**eif3f (Eukaryotic translation initiation factor 3 subunit F), Xenopus tropicalis**

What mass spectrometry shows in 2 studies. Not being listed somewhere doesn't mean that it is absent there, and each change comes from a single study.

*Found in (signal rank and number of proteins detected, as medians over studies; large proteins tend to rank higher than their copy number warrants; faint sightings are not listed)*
* embryo: no. 380 of 1900 (1 study)
* toe tip: no. 420 of 2300 (1 study)
* toe tip with claw: no. 500 of 2100 (1 study)
* back skin: no. 490 of 2100 (1 study)